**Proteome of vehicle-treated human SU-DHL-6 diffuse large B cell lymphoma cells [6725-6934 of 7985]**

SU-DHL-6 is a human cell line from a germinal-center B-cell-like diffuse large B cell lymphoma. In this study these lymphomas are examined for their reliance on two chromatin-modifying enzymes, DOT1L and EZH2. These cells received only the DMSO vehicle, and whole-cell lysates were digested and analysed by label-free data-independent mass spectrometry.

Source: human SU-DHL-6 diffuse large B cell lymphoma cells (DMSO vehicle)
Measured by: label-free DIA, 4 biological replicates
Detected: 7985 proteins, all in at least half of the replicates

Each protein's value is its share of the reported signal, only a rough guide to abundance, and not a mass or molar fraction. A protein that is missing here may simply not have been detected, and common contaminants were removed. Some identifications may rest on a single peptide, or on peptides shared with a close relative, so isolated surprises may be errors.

Gene	Protein name	Abundance (ppm)	Seen in
SPI1	Transcription factor PU.1	2.2	4/4
IRF7	Interferon regulatory factor 7	2.2	4/4
RCBTB1	RCC1 and BTB domain-containing protein 1	2.2	4/4
ZNF557	Zinc finger protein 557	2.2	4/4
CDKN1B	Cyclin-dependent kinase inhibitor 1B	2.2	4/4
DENND5B	DENN domain-containing protein 5B	2.2	4/4
RLF	Zinc finger protein Rlf	2.2	4/4
TRIT1	tRNA dimethylallyltransferase	2.2	4/4
DNAJB5	DnaJ homolog subfamily B member 5	2.2	4/4
SLC30A9	Proton-coupled zinc antiporter SLC30A9, mitochondrial	2.2	4/4
GID4	Glucose-induced degradation protein 4 homolog	2.2	4/4
CDK19	Cyclin-dependent kinase 19	2.2	4/4
PLEKHA8	Pleckstrin homology domain-containing family A member 8	2.2	4/4
GLRX2	Glutaredoxin-2, mitochondrial	2.2	3/4
ZSCAN2	Zinc finger and SCAN domain-containing protein 2	2.2	4/4
SMAD5	Mothers against decapentaplegic homolog 5	2.2	4/4
ITPR1	Inositol 1,4,5-trisphosphate-gated calcium channel ITPR1	2.2	4/4
CHKA	Choline kinase alpha	2.2	4/4
MFSD12	Major facilitator superfamily domain-containing protein 12	2.2	2/4
KLHDC3	Kelch domain-containing protein 3	2.2	4/4
AP5M1	AP-5 complex subunit mu-1	2.1	4/4
MPHOSPH9	M-phase phosphoprotein 9	2.1	4/4
HABP4	Intracellular hyaluronan-binding protein 4	2.1	4/4
FAM219B	Protein FAM219B	2.1	4/4
RMND1	Required for meiotic nuclear division protein 1 homolog	2.1	4/4
ARSB	Arylsulfatase B	2.1	4/4
CMC2	COX assembly mitochondrial protein 2 homolog	2.1	4/4
GKAP1	G kinase-anchoring protein 1	2.1	4/4
HASPIN	Serine/threonine-protein kinase haspin	2.1	4/4
MTMR10	Myotubularin-related protein 10	2.1	4/4
CENPO	Centromere protein O	2.1	4/4
XYLT2	Xylosyltransferase 2	2.1	4/4
LIMK1	LIM domain kinase 1	2.1	4/4
TMEM237	Transmembrane protein 237	2.1	4/4
TMCO4	Transmembrane and coiled-coil domain-containing protein 4	2.1	4/4
ADCK5	Uncharacterized aarF domain-containing protein kinase 5	2.1	4/4
CLEC2D	C-type lectin domain family 2 member D	2.1	4/4
MAP3K6	Mitogen-activated protein kinase kinase kinase 6	2.1	4/4
SFMBT2	Scm-like with four MBT domains protein 2	2.1	4/4
UBB/UBC	Polyubiquitin-B	2.1	3/4
MUTYH	Adenine DNA glycosylase	2.1	4/4
NDUFB1	NADH dehydrogenase [ubiquinone] 1 beta subcomplex subunit 1	2.1	4/4
ATXN7L3	Ataxin-7-like protein 3	2.1	3/4
PAFAH2	Platelet-activating factor acetylhydrolase 2, cytoplasmic	2.1	4/4
HDAC8	Histone deacetylase 8	2.1	4/4
ZCCHC4	rRNA N(6)-adenosine-methyltransferase ZCCHC4	2.1	4/4
DTNA	Dystrobrevin alpha	2.1	3/4
POLR3G	DNA-directed RNA polymerase III subunit RPC7	2.1	4/4
PRPF40B	Pre-mRNA-processing factor 40 homolog B	2.1	2/4
LSM5	U6 snRNA-associated Sm-like protein LSm5	2.1	3/4
RBM23	Probable RNA-binding protein 23	2.1	4/4
RNF13	E3 ubiquitin-protein ligase RNF13	2.1	4/4
BCOR	BCL-6 corepressor	2.1	4/4
KATNAL1	Katanin p60 ATPase-containing subunit A-like 1	2.1	4/4
FZR1	Fizzy-related protein homolog	2.1	4/4
SLC39A11	Zinc transporter ZIP11	2.1	4/4
DTWD1	tRNA-uridine aminocarboxypropyltransferase 1	2.1	4/4
AMZ2	Archaemetzincin-2	2.1	4/4
PLD2	Phospholipase D2	2.1	4/4
PUSL1	tRNA pseudouridine synthase-like 1	2.1	4/4
ETFRF1	Electron transfer flavoprotein regulatory factor 1	2.1	4/4
TRIM3	Tripartite motif-containing protein 3	2.1	4/4
SLC38A10	Solute carrier family 38 member 10	2.1	4/4
DUSP15	Dual specificity protein phosphatase 15	2.1	4/4
PDE7A	High affinity 3',5'-cyclic-AMP phosphodiesterase 7A	2.1	4/4
TMEM104	Transmembrane protein 104	2.1	4/4
SIAH1	E3 ubiquitin-protein ligase SIAH1	2.1	2/4
MINK1	Misshapen-like kinase 1	2.1	4/4
TERF1	Telomeric repeat-binding factor 1	2	4/4
CYBRD1	Plasma membrane ascorbate-dependent reductase CYBRD1	2	4/4
CTNNAL1	Alpha-catulin	2	4/4
MTFMT	Methionyl-tRNA formyltransferase, mitochondrial	2	4/4
LRIG2	Leucine-rich repeats and immunoglobulin-like domains protein 2	2	4/4
ACAD10	Acyl-CoA dehydrogenase family member 10	2	4/4
MILR1	Allergin-1	2	4/4
MINDY3	Ubiquitin carboxyl-terminal hydrolase MINDY-3	2	4/4
GUF1	Translation factor GUF1, mitochondrial	2	4/4
TMEM238	Transmembrane protein 238	2	4/4
FMO4	Dimethylaniline monooxygenase [N-oxide-forming] 4	2	4/4
MYO9A	Unconventional myosin-IXa	2	4/4
GPR180	Integral membrane protein GPR180	2	4/4
KLF13	Krueppel-like factor 13	2	4/4
TEDC1	Tubulin epsilon and delta complex protein 1	2	4/4
TMEM263	Transmembrane protein 263	2	4/4
EMC9	ER membrane protein complex subunit 9	2	4/4
NUDT14	Uridine diphosphate glucose pyrophosphatase NUDT14	2	4/4
MGAT4B	Alpha-1,3-mannosyl-glycoprotein 4-beta-N-acetylglucosaminyltransferase B	2	4/4
OGFOD2	2-oxoglutarate and iron-dependent oxygenase domain-containing protein 2	2	4/4
FBXO46	F-box only protein 46	2	4/4
SCAP	Sterol regulatory element-binding protein cleavage-activating protein	2	4/4
BOLA1	BolA-like protein 1	2	4/4
TMEM161B	Transmembrane protein 161B	2	4/4
ESCO1	N-acetyltransferase ESCO1	2	4/4
GPATCH2	G patch domain-containing protein 2	2	4/4
GPAM	Glycerol-3-phosphate acyltransferase 1, mitochondrial	2	4/4
SLC9A1	Sodium/hydrogen exchanger 1	2	4/4
CPM	Carboxypeptidase M	2	4/4
PPFIBP2	Liprin-beta-2	2	4/4
FANCG	Fanconi anemia group G protein	2	4/4
PCMTD1	Protein-L-isoaspartate O-methyltransferase domain-containing protein 1	2	4/4
E2F8	Transcription factor E2F8	2	4/4
TRAPPC2/TRAPPC2B	Trafficking protein particle complex subunit 2	2	4/4
ZBTB1	Zinc finger and BTB domain-containing protein 1	2	4/4
ULK1	Serine/threonine-protein kinase ULK1	2	4/4
GORAB	RAB6-interacting golgin	2	4/4
FGD6	FYVE, RhoGEF and PH domain-containing protein 6	2	4/4
BLOC1S1	Biogenesis of lysosome-related organelles complex 1 subunit 1	2	4/4
PIP4P2	Type 2 phosphatidylinositol 4,5-bisphosphate 4-phosphatase	1.9	4/4
REST	RE1-silencing transcription factor	1.9	4/4
CDT1	DNA replication factor Cdt1	1.9	3/4
METTL21A	Protein N-lysine methyltransferase METTL21A	1.9	4/4
FBXL8	F-box/LRR-repeat protein 8	1.9	4/4
METTL18	Histidine protein methyltransferase 1 homolog	1.9	4/4
CEP104	Centrosomal protein of 104 kDa	1.9	4/4
OSBPL2	Oxysterol-binding protein-related protein 2	1.9	4/4
KCTD2	BTB/POZ domain-containing protein KCTD2	1.9	4/4
B3GALNT2	UDP-GalNAc:beta-1,3-N-acetylgalactosaminyltransferase 2	1.9	4/4
APBA3	Amyloid-beta A4 precursor protein-binding family A member 3	1.9	4/4
RHOBTB1	Rho-related BTB domain-containing protein 1	1.9	4/4
FBXL6	F-box/LRR-repeat protein 6	1.9	4/4
ARMCX5	Armadillo repeat-containing X-linked protein 5	1.9	4/4
CTNNB1	Catenin beta-1	1.9	4/4
PRR14L	Protein PRR14L	1.9	4/4
CRAMP1	Protein cramped-like	1.9	4/4
FRRS1	Ferric-chelate reductase 1	1.9	4/4
LMBR1	Limb region 1 protein homolog	1.9	4/4
ZNF91	Zinc finger protein 91	1.9	4/4
SPATA2	Spermatogenesis-associated protein 2	1.9	3/4
BAK1	Bcl-2 homologous antagonist/killer	1.9	4/4
ZBTB7A	Zinc finger and BTB domain-containing protein 7A	1.9	4/4
CCDC186	Coiled-coil domain-containing protein 186	1.9	4/4
PDK2	[Pyruvate dehydrogenase (acetyl-transferring)] kinase isozyme 2, mitochondrial	1.9	4/4
POLR3H	DNA-directed RNA polymerase III subunit RPC8	1.9	4/4
CAMKK2	Calcium/calmodulin-dependent protein kinase kinase 2	1.9	4/4
PLPP6	Polyisoprenoid diphosphate/phosphate phosphohydrolase PLPP6	1.9	4/4
RBM18	Probable RNA-binding protein 18	1.9	4/4
ZBTB24	Zinc finger and BTB domain-containing protein 24	1.9	4/4
VPS54	Vacuolar protein sorting-associated protein 54	1.9	4/4
SIDT1	SID1 transmembrane family member 1	1.9	4/4
PCDHGB1	Protocadherin gamma-B1	1.9	4/4
SPCS1	Signal peptidase complex subunit 1	1.9	4/4
TDG	G/T mismatch-specific thymine DNA glycosylase	1.9	4/4
PLXNC1	Plexin-C1	1.9	4/4
PDE4A	3',5'-cyclic-AMP phosphodiesterase 4A	1.8	4/4
CCDC28B	Coiled-coil domain-containing protein 28B	1.8	4/4
ZNF69	Zinc finger protein 69	1.8	3/4
TMEM208	Transmembrane protein 208	1.8	2/4
BLOC1S2	Biogenesis of lysosome-related organelles complex 1 subunit 2	1.8	3/4
RPP14	Ribonuclease P protein subunit p14	1.8	4/4
HEATR6	HEAT repeat-containing protein 6	1.8	4/4
PPCDC	Phosphopantothenoylcysteine decarboxylase	1.8	4/4
NFKBIL1	NF-kappa-B inhibitor-like protein 1	1.8	4/4
FCGRT	IgG receptor FcRn large subunit p51	1.8	4/4
ZFTRAF1	Zinc finger TRAF-type-containing protein 1	1.8	4/4
SPRY1	Protein sprouty homolog 1	1.8	4/4
PER1	Period circadian protein homolog 1	1.8	4/4
LMO4	LIM domain transcription factor LMO4	1.8	4/4
SNX30	Sorting nexin-30	1.8	4/4
MAPK9	Mitogen-activated protein kinase 9	1.8	4/4
IFT81	Intraflagellar transport protein 81 homolog	1.8	4/4
ZZZ3	ZZ-type zinc finger-containing protein 3	1.8	4/4
ARHGAP11A	Rho GTPase-activating protein 11A	1.8	4/4
PHAF1	Phagosome assembly factor 1	1.8	4/4
SGSM1	Small G protein signaling modulator 1	1.8	3/4
EPC2	Enhancer of polycomb homolog 2	1.8	4/4
YY1AP1	YY1-associated protein 1	1.8	4/4
MARK1	Serine/threonine-protein kinase MARK1	1.8	4/4
MTRF1L	Peptide chain release factor 1-like, mitochondrial	1.8	4/4
METTL2A	tRNA N(3)-cytidine methyltransferase METTL2A	1.8	4/4
SBNO2	Protein strawberry notch homolog 2	1.8	4/4
PANK3	Pantothenate kinase 3	1.8	4/4
NFIC	Nuclear factor 1 C-type	1.8	4/4
FAM8A1	Protein FAM8A1	1.8	4/4
DCUN1D3	DCN1-like protein 3	1.7	4/4
SIAE	Sialate O-acetylesterase	1.7	3/4
DYRK2	Dual specificity tyrosine-phosphorylation-regulated kinase 2	1.7	4/4
MLLT6	Protein AF-17	1.7	4/4
GPBP1L1	Vasculin-like protein 1	1.7	4/4
MRTFA	Myocardin-related transcription factor A	1.7	4/4
DIP2A	Disco-interacting protein 2 homolog A	1.7	4/4
CD99L2	CD99 antigen-like protein 2	1.7	4/4
CNST	Consortin	1.7	4/4
R3HCC1L	Coiled-coil domain-containing protein R3HCC1L	1.7	4/4
HEMK2	Methyltransferase HEMK2	1.7	4/4
UBE2Q2	Ubiquitin-conjugating enzyme E2 Q2	1.7	4/4
RIMS3	Regulating synaptic membrane exocytosis protein 3	1.7	4/4
ABHD14A	Protein ABHD14A	1.7	4/4
GFER	FAD-linked sulfhydryl oxidase ALR	1.7	4/4
ARHGEF40	Rho guanine nucleotide exchange factor 40	1.7	4/4
HOMEZ	Homeobox and leucine zipper protein Homez	1.7	4/4
KDM5B	Lysine-specific demethylase 5B	1.7	4/4
SH2B2	SH2B adapter protein 2	1.7	4/4
ANKRD54	Ankyrin repeat domain-containing protein 54	1.7	4/4
SEC22A	Vesicle-trafficking protein SEC22a	1.7	3/4
ATG4A	Cysteine protease ATG4A	1.7	4/4
RCAN1	Calcipressin-1	1.7	4/4
RCE1	CAAX prenyl protease 2	1.7	4/4
ATF6B	Cyclic AMP-dependent transcription factor ATF-6 beta	1.7	4/4
SIL1	Nucleotide exchange factor SIL1	1.7	4/4
PAQR4	Progestin and adipoQ receptor family member 4	1.7	4/4
MYSM1	Deubiquitinase MYSM1	1.7	4/4
SNRNP35	U11/U12 small nuclear ribonucleoprotein 35 kDa protein	1.7	4/4
OASL	2'-5'-oligoadenylate synthase-like protein	1.7	4/4
CDC25C	M-phase inducer phosphatase 3	1.7	4/4
RNF166	E3 ubiquitin-protein ligase RNF166	1.7	3/4
RAI1	Retinoic acid-induced protein 1	1.7	4/4
STK11	Serine/threonine-protein kinase STK11	1.7	4/4
CDK16	Cyclin-dependent kinase 16	1.7	4/4
UBE2J2	Ubiquitin-conjugating enzyme E2 J2	1.7	4/4
RETREG1	Reticulophagy regulator 1	1.6	4/4